== Q08392, Glutathione S-transferase in Gallus gallus ==

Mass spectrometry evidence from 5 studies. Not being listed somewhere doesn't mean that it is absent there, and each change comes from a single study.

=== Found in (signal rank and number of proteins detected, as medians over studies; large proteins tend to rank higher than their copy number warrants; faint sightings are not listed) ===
* liver; no. 51 of 1200 (1 study)
* brain; no. 300 of 6300 (1 study)
* skeletal muscle; no. 400 of 1000 (1 study)
* midbrain; no. 2900 of 5800 (1 study)
* bursa of Fabricius (Gallus gallus with Reticuloendotheliosis virus); no. 3600 of 5600 (1 study)

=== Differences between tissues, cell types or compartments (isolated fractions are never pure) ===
* migrasomes (collagen) vs cell body, in Gallus gallus embryo cells: 3.1x lower (n=3)
* migrasomes (trypsin) vs cell body, in Gallus gallus embryo cells: 3.5x lower (n=2)